**Os06g0141166 – NAD(+) diphosphatase in Oryza sativa**

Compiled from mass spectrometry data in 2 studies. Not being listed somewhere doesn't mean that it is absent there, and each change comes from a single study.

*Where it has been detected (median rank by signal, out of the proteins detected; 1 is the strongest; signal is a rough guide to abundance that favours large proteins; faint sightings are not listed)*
- seedling	no. 1800 of 4200 (1 study)
- shoot (Oryza sativa with Rhizoctonia solani)	no. 2100 of 4300 (1 study)
- shoot	no. 2400 of 4300 (1 study)